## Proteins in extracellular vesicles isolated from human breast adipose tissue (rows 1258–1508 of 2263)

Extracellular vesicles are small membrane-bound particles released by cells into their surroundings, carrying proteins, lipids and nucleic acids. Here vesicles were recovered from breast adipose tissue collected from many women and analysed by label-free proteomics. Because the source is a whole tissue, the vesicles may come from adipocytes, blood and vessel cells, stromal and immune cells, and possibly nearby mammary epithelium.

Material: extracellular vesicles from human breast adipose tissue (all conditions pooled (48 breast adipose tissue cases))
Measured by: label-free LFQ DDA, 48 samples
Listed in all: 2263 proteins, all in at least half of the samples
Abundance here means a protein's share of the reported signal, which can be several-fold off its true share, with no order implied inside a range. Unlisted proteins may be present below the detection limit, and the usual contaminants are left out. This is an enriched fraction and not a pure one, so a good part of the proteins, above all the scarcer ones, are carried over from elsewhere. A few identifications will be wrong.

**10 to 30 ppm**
{"Gene name": "ABCF1", "Protein name": "ATP-binding cassette sub-family F member 1", "Annotated in": "cytoplasm and nucleus"}
{"Gene name": "ABRAXAS2", "Protein name": "BRISC complex subunit Abraxas 2", "Annotated in": "cytoplasm and nucleus"}
{"Gene name": "ACAA2", "Protein name": "3-ketoacyl-CoA thiolase, mitochondrial", "Annotated in": "mitochondrion"}
{"Gene name": "ACP1", "Protein name": "Low molecular weight phosphotyrosine protein phosphatase", "Annotated in": "cytoplasm"}
{"Gene name": "ADAM10", "Protein name": "Disintegrin and metalloproteinase domain-containing protein 10", "Annotated in": "cell membrane and Golgi"}
{"Gene name": "ADSS1", "Protein name": "Adenylosuccinate synthetase isozyme 1", "Annotated in": "cytoplasm"}
{"Gene name": "AIMP1", "Protein name": "Aminoacyl tRNA synthase complex-interacting multifunctional protein 1", "Annotated in": "nucleus and cytoplasm"}
{"Gene name": "AKT2", "Protein name": "RAC-beta serine/threonine-protein kinase", "Annotated in": "cytoplasm and nucleus"}
{"Gene name": "ALAD", "Protein name": "Delta-aminolevulinic acid dehydratase", "Annotated in": "cytoplasm and cytosol"}
{"Gene name": "ALDH1A2", "Protein name": "Retinal dehydrogenase 2", "Annotated in": "cytoplasm"}
{"Gene name": "ALDOC", "Protein name": "Fructose-bisphosphate aldolase C", "Annotated in": ""}
{"Gene name": "ALPL", "Protein name": "Alkaline phosphatase, tissue-nonspecific isozyme", "Annotated in": "cell membrane and extracellular vesicle membrane"}
{"Gene name": "AMPD3", "Protein name": "AMP deaminase 3", "Annotated in": ""}
{"Gene name": "AOX1", "Protein name": "Aldehyde oxidase", "Annotated in": "cytoplasm"}
{"Gene name": "AP3D1", "Protein name": "AP-3 complex subunit delta-1", "Annotated in": "cytoplasm and Golgi"}
{"Gene name": "AP3M1", "Protein name": "AP-3 complex subunit mu-1", "Annotated in": "Golgi and cytoplasmic vesicle membrane"}
{"Gene name": "APEH", "Protein name": "Acylamino-acid-releasing enzyme", "Annotated in": "cytoplasm"}
{"Gene name": "APOL2", "Protein name": "Apolipoprotein L2", "Annotated in": ""}
{"Gene name": "APPL1", "Protein name": "DCC-interacting protein 13-alpha", "Annotated in": "early endosome membrane and nucleus"}
{"Gene name": "ARAP1", "Protein name": "Arf-GAP with Rho-GAP domain, ANK repeat and PH domain-containing protein 1", "Annotated in": "cytoplasm and Golgi"}
{"Gene name": "ASPA", "Protein name": "Aspartoacylase", "Annotated in": "cytoplasm and nucleus"}
{"Gene name": "ATP5PB", "Protein name": "ATP synthase peripheral stalk subunit b, mitochondrial", "Annotated in": "mitochondrion"}
{"Gene name": "ATP6V1B2", "Protein name": "V-type proton ATPase subunit B, brain isoform", "Annotated in": "apical cell membrane and melanosome"}
{"Gene name": "BABAM2", "Protein name": "BRISC and BRCA1-A complex member 2", "Annotated in": "cytoplasm and nucleus"}
{"Gene name": "BAG6", "Protein name": "Large proline-rich protein BAG6", "Annotated in": "cytoplasm and cytosol"}
{"Gene name": "BOLA2", "Protein name": "BolA-like protein 2", "Annotated in": "cytoplasm and nucleus"}
{"Gene name": "CAPG", "Protein name": "Macrophage-capping protein", "Annotated in": "nucleus and cytoplasm"}
{"Gene name": "CASP7", "Protein name": "Caspase-7", "Annotated in": "cytoplasm and cytosol"}
{"Gene name": "CCDC93", "Protein name": "Coiled-coil domain-containing protein 93", "Annotated in": "early endosome"}
{"Gene name": "CD109", "Protein name": "CD109 antigen", "Annotated in": "cell membrane"}
{"Gene name": "CD209", "Protein name": "CD209 antigen", "Annotated in": "cell membrane and secreted"}
{"Gene name": "CHD4/CHD3/CHD5", "Protein name": "Chromodomain-helicase-DNA-binding protein 4", "Annotated in": "nucleus and cytoplasm"}
{"Gene name": "CIAO1", "Protein name": "Probable cytosolic iron-sulfur protein assembly protein CIAO1", "Annotated in": "cytoplasm"}
{"Gene name": "CLEC3B", "Protein name": "Tetranectin", "Annotated in": "secreted"}
{"Gene name": "CMA1", "Protein name": "Chymase", "Annotated in": "secreted and cytoplasmic granule"}
{"Gene name": "CMAS", "Protein name": "N-acylneuraminate cytidylyltransferase", "Annotated in": "nucleus"}
{"Gene name": "CMPK1", "Protein name": "UMP-CMP kinase", "Annotated in": "nucleus and cytoplasm"}
{"Gene name": "CNDP2", "Protein name": "Cytosolic non-specific dipeptidase", "Annotated in": "cytoplasm"}
{"Gene name": "COL4A2", "Protein name": "Collagen alpha-2(IV) chain", "Annotated in": "secreted and extracellular space"}
{"Gene name": "COLEC12", "Protein name": "Collectin-12", "Annotated in": "membrane"}
{"Gene name": "COPS3", "Protein name": "COP9 signalosome complex subunit 3", "Annotated in": "cytoplasm and nucleus"}
{"Gene name": "COPS5", "Protein name": "COP9 signalosome complex subunit 5", "Annotated in": "cytoplasm and cytosol"}
{"Gene name": "COPS6", "Protein name": "COP9 signalosome complex subunit 6", "Annotated in": "nucleus and cytoplasm"}
{"Gene name": "COPZ1", "Protein name": "Coatomer subunit zeta-1", "Annotated in": "cytoplasm and Golgi"}
{"Gene name": "CORO1C", "Protein name": "Coronin-1C", "Annotated in": "cell membrane and cell projection"}
{"Gene name": "COX4I1", "Protein name": "Cytochrome c oxidase subunit 4 isoform 1, mitochondrial", "Annotated in": "mitochondrion"}
{"Gene name": "COX7A2", "Protein name": "Cytochrome c oxidase subunit 7A2, mitochondrial", "Annotated in": "mitochondrion"}
{"Gene name": "CPA3", "Protein name": "Mast cell carboxypeptidase A", "Annotated in": "cytoplasmic vesicle and secretory vesicle"}
{"Gene name": "CRABP2", "Protein name": "Cellular retinoic acid-binding protein 2", "Annotated in": "cytoplasm and endoplasmic reticulum"}
{"Gene name": "CSNK2A1/CSNK2A3", "Protein name": "Casein kinase II subunit alpha", "Annotated in": "nucleus"}
{"Gene name": "CSNK2B", "Protein name": "Casein kinase II subunit beta", "Annotated in": "nucleus"}
{"Gene name": "CSRP1", "Protein name": "Cysteine and glycine-rich protein 1", "Annotated in": "nucleus"}
{"Gene name": "CST3", "Protein name": "Cystatin-C", "Annotated in": "secreted"}
{"Gene name": "CTPS1", "Protein name": "CTP synthase 1", "Annotated in": "cytoplasm and cytosol"}
{"Gene name": "CTPS2", "Protein name": "CTP synthase 2", "Annotated in": ""}
{"Gene name": "CUL2", "Protein name": "Cullin-2", "Annotated in": "nucleus"}
{"Gene name": "CUL5", "Protein name": "Cullin-5", "Annotated in": "nucleus"}
{"Gene name": "CYB5B", "Protein name": "Cytochrome b5 type B", "Annotated in": "mitochondrion"}
{"Gene name": "CYB5R1", "Protein name": "NADH-cytochrome b5 reductase 1", "Annotated in": "membrane"}
{"Gene name": "CYB5R2", "Protein name": "NADH-cytochrome b5 reductase 2", "Annotated in": ""}
{"Gene name": "CYBA", "Protein name": "Cytochrome b-245 light chain", "Annotated in": "cell membrane"}
{"Gene name": "DAB2", "Protein name": "Disabled homolog 2", "Annotated in": "cytoplasm and cytoplasmic vesicle"}
{"Gene name": "DBI", "Protein name": "Acyl-CoA-binding protein", "Annotated in": "endoplasmic reticulum and Golgi"}
{"Gene name": "DBNL", "Protein name": "Drebrin-like protein", "Annotated in": "cytoplasm and cytoskeleton"}
{"Gene name": "DCLK1", "Protein name": "Serine/threonine-protein kinase DCLK1", "Annotated in": ""}
{"Gene name": "DCTN3", "Protein name": "Dynactin subunit 3", "Annotated in": "cytoplasm and cytoskeleton"}
{"Gene name": "DCTN4", "Protein name": "Dynactin subunit 4", "Annotated in": "cytoplasm and cytoskeleton"}
{"Gene name": "DCTN5", "Protein name": "Dynactin subunit 5", "Annotated in": "cytoplasm and cytoskeleton"}
{"Gene name": "DDX1", "Protein name": "ATP-dependent RNA helicase DDX1", "Annotated in": "nucleus and cytoplasm"}
{"Gene name": "DNAJB1", "Protein name": "DnaJ homolog subfamily B member 1", "Annotated in": "cytoplasm and nucleus"}
{"Gene name": "DNM1", "Protein name": "Dynamin-1", "Annotated in": "cell membrane and membrane"}
{"Gene name": "DNPEP", "Protein name": "Aspartyl aminopeptidase", "Annotated in": "cytoplasm"}
{"Gene name": "DOCK1", "Protein name": "Dedicator of cytokinesis protein 1", "Annotated in": "cytoplasm and membrane"}
{"Gene name": "DPT", "Protein name": "Dermatopontin", "Annotated in": "secreted and extracellular space"}
{"Gene name": "DYNLT1", "Protein name": "Dynein light chain Tctex-type 1", "Annotated in": "Golgi and cytoplasm"}
{"Gene name": "ECHS1", "Protein name": "Enoyl-CoA hydratase, mitochondrial", "Annotated in": "mitochondrion"}
{"Gene name": "EEF1D", "Protein name": "Elongation factor 1-delta", "Annotated in": "nucleus"}
{"Gene name": "EEF1E1", "Protein name": "Eukaryotic translation elongation factor 1 epsilon-1", "Annotated in": "cytoplasm and cytosol"}
{"Gene name": "EFEMP2", "Protein name": "EGF-containing fibulin-like extracellular matrix protein 2", "Annotated in": "secreted and extracellular space"}
{"Gene name": "EIF2B4", "Protein name": "Translation initiation factor eIF2B subunit delta", "Annotated in": "cytoplasm and cytosol"}
{"Gene name": "EIF3D", "Protein name": "Eukaryotic translation initiation factor 3 subunit D", "Annotated in": "cytoplasm"}
{"Gene name": "ELP1", "Protein name": "Elongator complex protein 1", "Annotated in": "cytoplasm and nucleus"}
{"Gene name": "EMILIN1", "Protein name": "EMILIN-1", "Annotated in": "secreted and extracellular space"}
{"Gene name": "ENDOD1", "Protein name": "Endonuclease domain-containing 1 protein", "Annotated in": "secreted"}
{"Gene name": "EPB41L3", "Protein name": "Band 4.1-like protein 3", "Annotated in": "cytoplasm and cytoskeleton"}
{"Gene name": "EPHX2", "Protein name": "Bifunctional epoxide hydrolase 2", "Annotated in": "cytoplasm and peroxisome"}
{"Gene name": "ETF1", "Protein name": "Eukaryotic peptide chain release factor subunit 1", "Annotated in": "cytoplasm"}
{"Gene name": "EXOC2", "Protein name": "Exocyst complex component 2", "Annotated in": "midbody and midbody ring"}
{"Gene name": "EXOC5", "Protein name": "Exocyst complex component 5", "Annotated in": "cytoplasm and midbody"}
{"Gene name": "FAHD2A/FAHD2B", "Protein name": "Oxaloacetate tautomerase FAHD2A, mitochondrial", "Annotated in": "mitochondrion"}
{"Gene name": "FBL", "Protein name": "rRNA 2'-O-methyltransferase fibrillarin", "Annotated in": "nucleus and nucleolus"}
{"Gene name": "FBXO7", "Protein name": "F-box only protein 7", "Annotated in": "cytoplasm and nucleus"}
{"Gene name": "FCGR2C/FCGR2B", "Protein name": "Low affinity immunoglobulin gamma Fc region receptor II-c", "Annotated in": "cytoplasm and cell membrane"}
{"Gene name": "FCN3", "Protein name": "Ficolin-3", "Annotated in": "secreted"}
{"Gene name": "FKBP2", "Protein name": "Peptidyl-prolyl cis-trans isomerase FKBP2", "Annotated in": "endoplasmic reticulum"}
{"Gene name": "FLII", "Protein name": "Protein flightless-1 homolog", "Annotated in": "nucleus and cytoplasm"}
{"Gene name": "FMOD", "Protein name": "Fibromodulin", "Annotated in": "secreted and extracellular space"}
{"Gene name": "FPGT", "Protein name": "Fucose-1-phosphate guanylyltransferase", "Annotated in": "cytoplasm"}
{"Gene name": "GAK", "Protein name": "Cyclin-G-associated kinase", "Annotated in": "cytoplasm and perinuclear region"}
{"Gene name": "GALK2", "Protein name": "N-acetylgalactosamine kinase", "Annotated in": ""}
{"Gene name": "GBE1", "Protein name": "1,4-alpha-glucan-branching enzyme", "Annotated in": ""}
{"Gene name": "GDI1", "Protein name": "Rab GDP dissociation inhibitor alpha", "Annotated in": "cytoplasm and Golgi"}
{"Gene name": "GIT2", "Protein name": "ARF GTPase-activating protein GIT2", "Annotated in": ""}
{"Gene name": "GLRX", "Protein name": "Glutaredoxin-1", "Annotated in": "cytoplasm"}
{"Gene name": "GLUL", "Protein name": "Glutamine synthetase", "Annotated in": "cytoplasm and cytosol"}
{"Gene name": "GNL1", "Protein name": "Guanine nucleotide-binding protein-like 1", "Annotated in": ""}
{"Gene name": "GP9", "Protein name": "Platelet glycoprotein IX", "Annotated in": "membrane"}
{"Gene name": "GPS1", "Protein name": "COP9 signalosome complex subunit 1", "Annotated in": "cytoplasm and nucleus"}
{"Gene name": "GSTK1", "Protein name": "Glutathione S-transferase kappa 1", "Annotated in": "peroxisome"}
{"Gene name": "GSTT2B/GSTT2", "Protein name": "Glutathione S-transferase theta-2B", "Annotated in": "cytoplasm and cytosol"}
{"Gene name": "GYG1", "Protein name": "Glycogenin-1", "Annotated in": "cytoplasm and nucleus"}
{"Gene name": "HCK", "Protein name": "Tyrosine-protein kinase HCK", "Annotated in": "lysosome and membrane"}
{"Gene name": "HDAC2", "Protein name": "Histone deacetylase 2", "Annotated in": "nucleus and cytoplasm"}
{"Gene name": "HECTD3", "Protein name": "E3 ubiquitin-protein ligase HECTD3", "Annotated in": "cytoplasm and perinuclear region"}
{"Gene name": "HNRNPA3", "Protein name": "Heterogeneous nuclear ribonucleoprotein A3", "Annotated in": "nucleus"}
{"Gene name": "HNRNPUL2", "Protein name": "Heterogeneous nuclear ribonucleoprotein U-like protein 2", "Annotated in": "nucleus"}
{"Gene name": "HSPD1", "Protein name": "60 kDa heat shock protein, mitochondrial", "Annotated in": "mitochondrion"}
{"Gene name": "HYOU1", "Protein name": "Hypoxia up-regulated protein 1", "Annotated in": "endoplasmic reticulum"}
{"Gene name": "IGHV1-2", "Protein name": "Immunoglobulin heavy variable 1-2", "Annotated in": "secreted and cell membrane"}
{"Gene name": "IGHV3-49", "Protein name": "Immunoglobulin heavy variable 3-49", "Annotated in": "secreted and cell membrane"}
{"Gene name": "IGHV4-28", "Protein name": "Immunoglobulin heavy variable 4-28", "Annotated in": "secreted and cell membrane"}
{"Gene name": "IGLV4-69/IGLV4-3/IGLV9-49", "Protein name": "Immunoglobulin lambda variable 4-69", "Annotated in": "secreted and cell membrane"}
{"Gene name": "IPO7", "Protein name": "Importin-7", "Annotated in": "cytoplasm and nucleus"}
{"Gene name": "ITGA1", "Protein name": "Integrin alpha-1", "Annotated in": "membrane"}
{"Gene name": "KRT8", "Protein name": "Keratin, type II cytoskeletal 8", "Annotated in": "cytoplasm and nucleus"}
{"Gene name": "KYAT3", "Protein name": "Kynurenine--oxoglutarate transaminase 3", "Annotated in": ""}
{"Gene name": "LASP1", "Protein name": "LIM and SH3 domain protein 1", "Annotated in": "cytoplasm and cell cortex"}
{"Gene name": "LCMT1", "Protein name": "Leucine carboxyl methyltransferase 1", "Annotated in": ""}
{"Gene name": "LGMN", "Protein name": "Legumain", "Annotated in": "lysosome"}
{"Gene name": "LNPK", "Protein name": "Endoplasmic reticulum junction formation protein lunapark", "Annotated in": "endoplasmic reticulum"}
{"Gene name": "LRPAP1", "Protein name": "Alpha-2-macroglobulin receptor-associated protein", "Annotated in": "rough endoplasmic reticulum lumen and endoplasmic reticulum"}
{"Gene name": "LYPLAL1", "Protein name": "Lysophospholipase-like protein 1", "Annotated in": "cytoplasm and cytosol"}
{"Gene name": "MCTS1", "Protein name": "Malignant T-cell-amplified sequence 1", "Annotated in": "cytoplasm"}
{"Gene name": "MDH2", "Protein name": "Malate dehydrogenase, mitochondrial", "Annotated in": "mitochondrion"}
{"Gene name": "MGMT", "Protein name": "Methylated-DNA--protein-cysteine methyltransferase", "Annotated in": "nucleus"}
{"Gene name": "MGST3", "Protein name": "Glutathione S-transferase 3, mitochondrial", "Annotated in": "mitochondrion"}
{"Gene name": "MMP14", "Protein name": "Matrix metalloproteinase-14", "Annotated in": "cell membrane and melanosome"}
{"Gene name": "MMS19", "Protein name": "MMS19 nucleotide excision repair protein homolog", "Annotated in": "nucleus and cytoplasm"}
{"Gene name": "MSTO1", "Protein name": "Protein misato homolog 1", "Annotated in": "mitochondrion and cytoplasm"}
{"Gene name": "MT-CO2", "Protein name": "Cytochrome c oxidase subunit 2", "Annotated in": "mitochondrion"}
{"Gene name": "MTAP", "Protein name": "S-methyl-5'-thioadenosine phosphorylase", "Annotated in": "cytoplasm and nucleus"}
{"Gene name": "MTURN", "Protein name": "Maturin", "Annotated in": "cytoplasm"}
{"Gene name": "MX1", "Protein name": "Interferon-induced GTP-binding protein Mx1", "Annotated in": "cytoplasm and endoplasmic reticulum"}
{"Gene name": "MXRA7", "Protein name": "Matrix-remodeling-associated protein 7", "Annotated in": "membrane"}
{"Gene name": "MYL1/MYL3", "Protein name": "Myosin light chain 1/3, skeletal muscle isoform", "Annotated in": ""}
{"Gene name": "MYLK", "Protein name": "Myosin light chain kinase, smooth muscle", "Annotated in": "cytoplasm and cell projection"}
{"Gene name": "MYO1B", "Protein name": "Unconventional myosin-Ib", "Annotated in": ""}
{"Gene name": "NAE1", "Protein name": "NEDD8-activating enzyme E1 regulatory subunit", "Annotated in": "cell membrane"}
{"Gene name": "NCKAP1L", "Protein name": "Nck-associated protein 1-like", "Annotated in": "cell membrane and cytoplasm"}
{"Gene name": "NCL", "Protein name": "Nucleolin", "Annotated in": "nucleus and nucleolus"}
{"Gene name": "NMT2", "Protein name": "Glycylpeptide N-tetradecanoyltransferase 2", "Annotated in": "cytoplasm and membrane"}
{"Gene name": "NRP1", "Protein name": "Neuropilin-1", "Annotated in": "secreted and mitochondrion"}
{"Gene name": "NT5C", "Protein name": "5'(3')-deoxyribonucleotidase, cytosolic type", "Annotated in": "cytoplasm"}
{"Gene name": "NUBP2", "Protein name": "Cytosolic Fe-S cluster assembly factor NUBP2", "Annotated in": "nucleus and cytoplasm"}
{"Gene name": "OBSCN", "Protein name": "Obscurin", "Annotated in": "cytoplasm and myofibril"}
{"Gene name": "OGT", "Protein name": "UDP-N-acetylglucosamine--peptide N-acetylglucosaminyltransferase 110 kDa subunit", "Annotated in": "nucleus and cytoplasm"}
{"Gene name": "OLFML3", "Protein name": "Olfactomedin-like protein 3", "Annotated in": "secreted"}
{"Gene name": "OPLAH", "Protein name": "5-oxoprolinase", "Annotated in": "cytoplasm and cytosol"}
{"Gene name": "OSGEP", "Protein name": "tRNA N6-adenosine threonylcarbamoyltransferase", "Annotated in": "cytoplasm and nucleus"}
{"Gene name": "PAFAH1B2", "Protein name": "Platelet-activating factor acetylhydrolase IB subunit alpha2", "Annotated in": "cytoplasm"}
{"Gene name": "PAFAH1B3", "Protein name": "Platelet-activating factor acetylhydrolase IB subunit alpha1", "Annotated in": "cytoplasm"}
{"Gene name": "PALM", "Protein name": "Paralemmin-1", "Annotated in": "cell membrane and cell projection"}
{"Gene name": "PALS2", "Protein name": "Protein PALS2", "Annotated in": "membrane"}
{"Gene name": "PAPSS2", "Protein name": "Bifunctional 3'-phosphoadenosine 5'-phosphosulfate synthase 2", "Annotated in": ""}
{"Gene name": "PBLD", "Protein name": "Phenazine biosynthesis-like domain-containing protein", "Annotated in": ""}
{"Gene name": "PDE12", "Protein name": "2',5'-phosphodiesterase 12", "Annotated in": "mitochondrion"}
{"Gene name": "PEF1", "Protein name": "Peflin", "Annotated in": "cytoplasm and endoplasmic reticulum"}
{"Gene name": "PGLYRP2", "Protein name": "N-acetylmuramoyl-L-alanine amidase", "Annotated in": "secreted and membrane"}
{"Gene name": "PHB2", "Protein name": "Prohibitin-2", "Annotated in": "mitochondrion and cytoplasm"}
{"Gene name": "PI16", "Protein name": "Peptidase inhibitor 16", "Annotated in": "secreted"}
{"Gene name": "PI4KA", "Protein name": "Phosphatidylinositol 4-kinase alpha", "Annotated in": "cytoplasm and cell membrane"}
{"Gene name": "PIK3C3", "Protein name": "Phosphatidylinositol 3-kinase catalytic subunit type 3", "Annotated in": "midbody and late endosome"}
{"Gene name": "PLCD1", "Protein name": "1-phosphatidylinositol 4,5-bisphosphate phosphodiesterase delta-1", "Annotated in": ""}
{"Gene name": "PLEKHO2", "Protein name": "Pleckstrin homology domain-containing family O member 2", "Annotated in": ""}
{"Gene name": "PLPP3", "Protein name": "Phospholipid phosphatase 3", "Annotated in": "cell membrane and basolateral cell membrane"}
{"Gene name": "PMM2", "Protein name": "Phosphomannomutase 2", "Annotated in": "cytoplasm"}
{"Gene name": "PPL", "Protein name": "Periplakin", "Annotated in": "cell junction and desmosome"}
{"Gene name": "PPP1CC", "Protein name": "Serine/threonine-protein phosphatase PP1-gamma catalytic subunit", "Annotated in": "cytoplasm and nucleus"}
{"Gene name": "PPP2R1B", "Protein name": "Serine/threonine-protein phosphatase 2A 65 kDa regulatory subunit A beta isoform", "Annotated in": ""}
{"Gene name": "PPT1", "Protein name": "Palmitoyl-protein thioesterase 1", "Annotated in": "lysosome and secreted"}
{"Gene name": "PRKAG1", "Protein name": "5'-AMP-activated protein kinase subunit gamma-1", "Annotated in": ""}
{"Gene name": "PRNP", "Protein name": "Major prion protein", "Annotated in": "cell membrane and Golgi"}
{"Gene name": "PROM1", "Protein name": "Prominin-1", "Annotated in": "apical cell membrane and cell projection"}
{"Gene name": "PRPF8", "Protein name": "Pre-mRNA-processing-splicing factor 8", "Annotated in": "nucleus"}
{"Gene name": "PSMB7", "Protein name": "Proteasome subunit beta type-7", "Annotated in": "cytoplasm and nucleus"}
{"Gene name": "PSME1", "Protein name": "Proteasome activator complex subunit 1", "Annotated in": ""}
{"Gene name": "PTGR2", "Protein name": "Prostaglandin reductase 2", "Annotated in": "cytoplasm"}
{"Gene name": "PTX3", "Protein name": "Pentraxin-related protein PTX3", "Annotated in": "secreted"}
{"Gene name": "QNG1", "Protein name": "Queuosine 5'-phosphate N-glycosylase/hydrolase", "Annotated in": ""}
{"Gene name": "RAB13", "Protein name": "Ras-related protein Rab-13", "Annotated in": "cell membrane and cytoplasmic vesicle membrane"}
{"Gene name": "RAB22A", "Protein name": "Ras-related protein Rab-22A", "Annotated in": "endosome membrane and cell membrane"}
{"Gene name": "RAB3GAP2", "Protein name": "Rab3 GTPase-activating protein non-catalytic subunit", "Annotated in": "cytoplasm and endoplasmic reticulum"}
{"Gene name": "RAD23B", "Protein name": "UV excision repair protein RAD23 homolog B", "Annotated in": "nucleus and cytoplasm"}
{"Gene name": "RBBP4", "Protein name": "Histone-binding protein RBBP4", "Annotated in": "nucleus and chromosome"}
{"Gene name": "RBP4", "Protein name": "Retinol-binding protein 4", "Annotated in": "secreted"}
{"Gene name": "RCC1", "Protein name": "Regulator of chromosome condensation", "Annotated in": "nucleus and chromosome"}
{"Gene name": "RDH11", "Protein name": "Retinol dehydrogenase 11", "Annotated in": "endoplasmic reticulum"}
{"Gene name": "RO60", "Protein name": "RNA-binding protein RO60", "Annotated in": "cytoplasm"}
{"Gene name": "RPA2", "Protein name": "Replication protein A 32 kDa subunit", "Annotated in": "nucleus and pml body"}
{"Gene name": "RPL13", "Protein name": "Large ribosomal subunit protein eL13", "Annotated in": "cytoplasm"}
{"Gene name": "RPL32", "Protein name": "Large ribosomal subunit protein eL32", "Annotated in": "cytoplasm"}
{"Gene name": "RPL8", "Protein name": "Large ribosomal subunit protein uL2", "Annotated in": "cytoplasm"}
{"Gene name": "RPL9", "Protein name": "Large ribosomal subunit protein uL6", "Annotated in": "cytoplasm"}
{"Gene name": "RPS14", "Protein name": "Small ribosomal subunit protein uS11", "Annotated in": "cytoplasm and nucleus"}
{"Gene name": "RPS23", "Protein name": "Small ribosomal subunit protein uS12", "Annotated in": "cytoplasm and cytosol"}
{"Gene name": "S100A16", "Protein name": "Protein S100-A16", "Annotated in": "nucleus and nucleolus"}
{"Gene name": "SBDS", "Protein name": "Ribosome maturation protein SBDS", "Annotated in": "cytoplasm and nucleus"}
{"Gene name": "SCAMP3", "Protein name": "Secretory carrier-associated membrane protein 3", "Annotated in": "membrane"}
{"Gene name": "SEH1L", "Protein name": "Nucleoporin SEH1", "Annotated in": "chromosome and centromere"}
{"Gene name": "SKP1", "Protein name": "S-phase kinase-associated protein 1", "Annotated in": ""}
{"Gene name": "SNX3", "Protein name": "Sorting nexin-3", "Annotated in": "early endosome and cytoplasmic vesicle"}
{"Gene name": "SNX8", "Protein name": "Sorting nexin-8", "Annotated in": "early endosome membrane"}
{"Gene name": "SORBS1", "Protein name": "Sorbin and SH3 domain-containing protein 1", "Annotated in": "cell junction and adherens junction"}
{"Gene name": "SPCS2", "Protein name": "Signal peptidase complex subunit 2", "Annotated in": "endoplasmic reticulum"}
{"Gene name": "SRC", "Protein name": "Proto-oncogene tyrosine-protein kinase Src", "Annotated in": "cell membrane and mitochondrion"}
{"Gene name": "SSH3", "Protein name": "Protein phosphatase Slingshot homolog 3", "Annotated in": "cytoplasm and cytoskeleton"}
{"Gene name": "SSR4", "Protein name": "Translocon-associated protein subunit delta", "Annotated in": "endoplasmic reticulum"}
{"Gene name": "ST13/ST13P5/ST13P4", "Protein name": "Hsc70-interacting protein", "Annotated in": "cytoplasm"}
{"Gene name": "STEAP4", "Protein name": "Metalloreductase STEAP4", "Annotated in": "cell membrane and Golgi"}
{"Gene name": "STK38", "Protein name": "Serine/threonine-protein kinase 38", "Annotated in": "nucleus and cytoplasm"}
{"Gene name": "STUB1", "Protein name": "E3 ubiquitin-protein ligase CHIP", "Annotated in": "cytoplasm and nucleus"}
{"Gene name": "SYK", "Protein name": "Tyrosine-protein kinase SYK", "Annotated in": "cell membrane and cytoplasm"}
{"Gene name": "SYNM", "Protein name": "Synemin", "Annotated in": "cytoplasm and cytoskeleton"}
{"Gene name": "TBC1D13", "Protein name": "TBC1 domain family member 13", "Annotated in": "membrane and cytoplasm"}
{"Gene name": "TBL2", "Protein name": "Transducin beta-like protein 2", "Annotated in": ""}
{"Gene name": "TFRC", "Protein name": "Transferrin receptor protein 1", "Annotated in": "cell membrane and melanosome"}
{"Gene name": "THBS1", "Protein name": "Thrombospondin-1", "Annotated in": "secreted and cell surface"}
{"Gene name": "TIMP3", "Protein name": "Metalloproteinase inhibitor 3", "Annotated in": "secreted and extracellular space"}
{"Gene name": "TMBIM1", "Protein name": "Protein lifeguard 3", "Annotated in": "membrane and lysosome"}
{"Gene name": "TMEM205", "Protein name": "Transmembrane protein 205", "Annotated in": "membrane"}
{"Gene name": "TOLLIP", "Protein name": "Toll-interacting protein", "Annotated in": "cytoplasm and endosome"}
{"Gene name": "TRAPPC4", "Protein name": "Trafficking protein particle complex subunit 4", "Annotated in": "postsynaptic cell membrane and Golgi"}
{"Gene name": "TRIM47", "Protein name": "E3 ubiquitin-protein ligase TRIM47", "Annotated in": "cytoplasm and nucleus"}
{"Gene name": "TRNT1", "Protein name": "CCA tRNA nucleotidyltransferase 1, mitochondrial", "Annotated in": "mitochondrion and cytoplasm"}
{"Gene name": "TUBGCP2", "Protein name": "Gamma-tubulin complex component 2", "Annotated in": "cytoplasm and cytoskeleton"}
{"Gene name": "TUBGCP3", "Protein name": "Gamma-tubulin complex component 3", "Annotated in": "cytoplasm and cytoskeleton"}
{"Gene name": "UAP1L1", "Protein name": "UDP-N-acetylhexosamine pyrophosphorylase-like protein 1", "Annotated in": ""}
{"Gene name": "UBA2", "Protein name": "SUMO-activating enzyme subunit 2", "Annotated in": "cytoplasm and nucleus"}
{"Gene name": "UBE2D3", "Protein name": "Ubiquitin-conjugating enzyme E2 D3", "Annotated in": "cell membrane and endosome membrane"}
{"Gene name": "UFSP2", "Protein name": "Ufm1-specific protease 2", "Annotated in": "endoplasmic reticulum and cytoplasm"}
{"Gene name": "UGGT1", "Protein name": "UDP-glucose:glycoprotein glucosyltransferase 1", "Annotated in": "endoplasmic reticulum"}
{"Gene name": "VAPA", "Protein name": "Vesicle-associated membrane protein-associated protein A", "Annotated in": "endoplasmic reticulum and cell membrane"}
{"Gene name": "VDAC3", "Protein name": "Non-selective voltage-gated ion channel VDAC3", "Annotated in": "mitochondrion and membrane"}
{"Gene name": "VPS13C", "Protein name": "Intermembrane lipid transfer protein VPS13C", "Annotated in": "mitochondrion and lipid droplet"}
{"Gene name": "VPS26B", "Protein name": "Vacuolar protein sorting-associated protein 26B", "Annotated in": "cytoplasm and membrane"}
{"Gene name": "VPS4A", "Protein name": "Vacuolar protein sorting-associated protein 4A", "Annotated in": "late endosome membrane and midbody"}
{"Gene name": "WDR11", "Protein name": "WD repeat-containing protein 11", "Annotated in": "cytoplasm and cytoskeleton"}
{"Gene name": "WDR91", "Protein name": "WD repeat-containing protein 91", "Annotated in": "early endosome membrane and late endosome membrane"}
{"Gene name": "XPNPEP1", "Protein name": "Xaa-Pro aminopeptidase 1", "Annotated in": "cytoplasm and cytosol"}
{"Gene name": "YBX1", "Protein name": "Y-box-binding protein 1", "Annotated in": "cytoplasm and nucleus"}
{"Gene name": "ZC3HAV1", "Protein name": "Zinc finger CCCH-type antiviral protein 1", "Annotated in": "cytoplasm and nucleus"}